rpl3 – Large ribosomal subunit protein uL3, Danio rerio [Q5BJJ2]

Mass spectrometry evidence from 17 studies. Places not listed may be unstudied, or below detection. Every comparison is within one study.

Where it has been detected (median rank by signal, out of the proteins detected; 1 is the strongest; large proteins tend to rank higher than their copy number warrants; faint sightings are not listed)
  larval trunk; #120 of 5700 (1 study)
  larva; #160 of 3700 (2 studies, 140 to 180)
  PAC2 cells; #220 of 6400 (1 study)
  endothelial cells; #220 of 2000 (1 study)
  liver; #290 of 3000 (2 studies, 180 to 410)
  embryo; #170 of 1000 (2 studies, 150 to 200)
  ventricle; #400 of 5000 (1 study)
  atrium; #500 of 5300 (1 study)
  gut; #160 of 480 (1 study)
  sperm; #530 of 4700 (1 study)
  eye; #450 of 1700 (2 studies, 350 to 550)
  testis; #430 of 1100 (1 study)
  heart; #490 of 1200 (1 study)
  heart atrium; #440 of 830 (1 study)

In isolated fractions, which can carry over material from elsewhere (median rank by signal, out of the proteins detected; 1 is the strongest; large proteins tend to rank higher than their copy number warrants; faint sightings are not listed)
  lens, cortex; #470 of 1600 (1 study)

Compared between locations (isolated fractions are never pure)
  lens nucleus vs lens cortex, in lens of adult wild-type AB zebrafish: 1.8× lower (n=3)